== 5570014, Ubiquitin-conjugating enzyme E2-18 kDa in Aedes aegypti [Q17PZ8] ==

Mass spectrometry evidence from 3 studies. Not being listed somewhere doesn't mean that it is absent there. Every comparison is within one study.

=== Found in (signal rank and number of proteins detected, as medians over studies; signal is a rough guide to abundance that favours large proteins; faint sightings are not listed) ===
  Aag-2 cells: rank 450 of 1400 (1 study)
  Aag-2 cells (Aedes aegypti with Chikungunya virus): rank 510 of 1300 (1 study)
  midgut: rank 980 of 2900 (1 study)
  testis (Aedes aegypti with Wolbachia pipientis): rank 1600 of 2400 (1 study)